**Nitrososphaera viennensis Oxidoreductase, aldo/keto reductase family (NVIE_028260)**

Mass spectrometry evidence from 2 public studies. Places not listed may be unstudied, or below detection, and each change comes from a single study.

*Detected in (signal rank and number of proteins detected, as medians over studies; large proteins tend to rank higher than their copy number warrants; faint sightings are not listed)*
- cultured cells [no. 520 of 1200 (1 study)]

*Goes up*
- 0.1 mM vs 2 mM inorganic carbon, with catalase, in Nitrososphaera viennensis strain EN76 cultures: 1.6-fold (n=9)
- 0 mM vs 0.25 mM inorganic carbon, with pyruvate, in Nitrososphaera viennensis strain EN76 cultures: 1.6-fold (n=5)